**Felis catus Tubulin beta chain (TUBB4B) [A0ABI8AL25]**

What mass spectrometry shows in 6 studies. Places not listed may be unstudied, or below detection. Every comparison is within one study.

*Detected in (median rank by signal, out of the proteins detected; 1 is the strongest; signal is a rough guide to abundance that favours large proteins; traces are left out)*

renal medulla | rank 44 of 2400 (1 study)
renal cortex | rank 57 of 2600 (1 study)
skeletal muscle | rank 82 of 2100 (1 study)
connective tissue | rank 86 of 1800 (1 study)
brain | rank 180 of 1300 (1 study)
blood serum | rank 210 of 1600 (1 study)
heart | rank 150 of 530 (1 study)

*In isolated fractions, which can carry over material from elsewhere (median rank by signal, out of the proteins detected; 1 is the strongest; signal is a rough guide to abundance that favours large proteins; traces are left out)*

kidney, amyloid fibril extract | rank 62 of 390 (1 study)